== rpl2-A, Large ribosomal subunit protein uL2cz in Glycine max [P18663] ==

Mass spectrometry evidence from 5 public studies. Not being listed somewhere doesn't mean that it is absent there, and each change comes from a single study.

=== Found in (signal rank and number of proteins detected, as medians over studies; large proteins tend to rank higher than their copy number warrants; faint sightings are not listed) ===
- leaf [no. 480 of 1900 (3 studies, 260 to 860)]
- leaf (Glycine max with Tetranychus urticae) [no. 380 of 840 (1 study)]
- alternative protein food [no. 1700 of 4300 (1 study)]
- root [no. 2600 of 5500 (1 study)]